Title: MUD2 – Splicing factor MUD2, Saccharomyces cerevisiae

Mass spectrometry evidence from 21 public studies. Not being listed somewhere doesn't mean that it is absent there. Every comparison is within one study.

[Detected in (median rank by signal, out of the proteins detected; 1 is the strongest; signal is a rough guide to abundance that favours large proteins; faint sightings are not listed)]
cultured cells: #2400 of 3900 (15 studies, middle half 1900 to 2600)

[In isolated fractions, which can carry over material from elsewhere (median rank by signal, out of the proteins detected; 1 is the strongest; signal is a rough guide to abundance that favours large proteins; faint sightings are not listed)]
cultured cells, chromatin: #520 of 4600 (1 study)

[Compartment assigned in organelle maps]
nucleus: yeast cells

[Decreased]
Saccharomyces cerevisiae W303-derived yeast cells | pho81 deletion vs wild type, both under phosphate starvation | 1.6-fold (n=3)

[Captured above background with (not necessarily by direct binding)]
anti-HA pull-downs from Saccharomyces cerevisiae cell lysates | HA-PUB1 WT pull-down vs background control pull-down | 110-fold (n=5)
anti-HA pull-downs from Saccharomyces cerevisiae cell lysates | HA-PUB1 mutant N pull-down vs background control pull-down | 6.2-fold (n=5)
pull-downs with DNA baits from soluble protein extracts of telomerase-negative (tlc1) Saccharomyces cerevisiae cells at senescence | telomeric DNA bait vs control DNA bait pull-down | 11-fold (n=4)
TAP-tag purifications from Saccharomyces cerevisiae cells vs total protein extract of Saccharomyces cerevisiae cells | Pat1-TAP pull-down vs total extract | 6.8-fold (n=3)
anti-FLAG pull-downs from Saccharomyces cerevisiae cells | FLAG-tagged Jlp2 pull-down vs HA-tagged Jlp2 control | 5.8-fold (n=4)